== Macaca mulatta Complement factor I (EGK_16010) ==

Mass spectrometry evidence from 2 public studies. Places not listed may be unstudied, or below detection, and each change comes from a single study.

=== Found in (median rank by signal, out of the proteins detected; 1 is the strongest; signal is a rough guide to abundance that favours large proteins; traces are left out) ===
* femoral artery | #940 of 3500 (1 study)
* ovary | #1400 of 4400 (1 study)
* uterus | #1600 of 4800 (1 study)
* facial skin | #1300 of 3400 (1 study)
* spleen | #3100 of 6400 (1 study)
* thymus | #3800 of 6800 (1 study)

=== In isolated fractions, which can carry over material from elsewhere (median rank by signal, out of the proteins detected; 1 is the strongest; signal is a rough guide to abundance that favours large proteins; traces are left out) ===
* blood plasma, depleted of abundant proteins | #41 of 300 (1 study)